A0A0D9RD68, Parathymosin, Chlorocebus sabaeus

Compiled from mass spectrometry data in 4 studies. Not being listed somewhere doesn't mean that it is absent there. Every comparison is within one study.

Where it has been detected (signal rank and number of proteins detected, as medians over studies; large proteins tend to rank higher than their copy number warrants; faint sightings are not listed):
- Vero E6 cells (Chlorocebus sabaeus with Severe acute respiratory syndrome coronavirus 2)	rank 480 of 4400 (3 studies, 340 to 1500)
- COS-7 cells	rank 1000 of 7900 (1 study)
- Vero E6 cells	rank 910 of 5100 (2 studies, 270 to 1600)